Equus caballus MOB1A – MOB kinase activator 1A

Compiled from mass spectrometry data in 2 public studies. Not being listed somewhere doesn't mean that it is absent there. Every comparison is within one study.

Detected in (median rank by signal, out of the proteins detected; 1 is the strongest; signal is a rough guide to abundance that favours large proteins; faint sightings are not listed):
endometrium  #890 of 2000 (1 study)
right ventricle  #2300 of 4600 (1 study)
left ventricle  #2400 of 4500 (1 study)
left atrium  #2400 of 4500 (1 study)
right atrium  #2500 of 4800 (1 study)